== LMO1 (ELMO family protein LMO1) in Saccharomyces cerevisiae ==

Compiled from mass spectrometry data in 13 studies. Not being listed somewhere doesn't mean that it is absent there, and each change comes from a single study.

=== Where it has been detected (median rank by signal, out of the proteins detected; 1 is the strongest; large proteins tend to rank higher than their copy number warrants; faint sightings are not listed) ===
cultured cells — no. 2800 of 4100 (6 studies, 2400 to 3000)

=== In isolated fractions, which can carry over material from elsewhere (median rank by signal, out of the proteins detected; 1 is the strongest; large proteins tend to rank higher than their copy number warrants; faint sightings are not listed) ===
cultured cells, chromatin — no. 960 of 4600 (1 study)

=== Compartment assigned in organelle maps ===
cytosol — yeast cells

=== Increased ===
oleate vs glucose as carbon source, in whole cells of Saccharomyces cerevisiae strain BY4741: 1.7-fold (n=4)

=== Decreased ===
desiccated and rehydrated soluble fraction vs total lysate, in clarified lysate of Saccharomyces cerevisiae BY4742 cells from log-phase culture: 2.4-fold (n=3)

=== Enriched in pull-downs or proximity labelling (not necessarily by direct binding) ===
Mcm4-GFP pull-down vs untagged control, both with MMS, in GFP-trap pull-downs from Saccharomyces cerevisiae W303 cells: quantified only in Mcm4-GFP, MMS (n=3)

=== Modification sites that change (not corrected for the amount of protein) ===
S538 phosphorylation (Q07799): nocodazole mitotic arrest (90 min) vs early S-phase (30 min) after release from G1, in W303 Saccharomyces cerevisiae cells synchronized in G1 with alpha factor and released: 1.6-fold higher (n=3)
S549 phosphorylation (Q07799): nitrogen starvation vs exponential growth, wild type, in Saccharomyces cerevisiae wild-type cells grown in synthetic dextrose complete medium: 2.3-fold lower (n=6)
T548 phosphorylation (Q07799): nitrogen starvation vs exponential growth, wild type, in Saccharomyces cerevisiae wild-type cells grown in synthetic dextrose complete medium: 2.5-fold lower (n=6)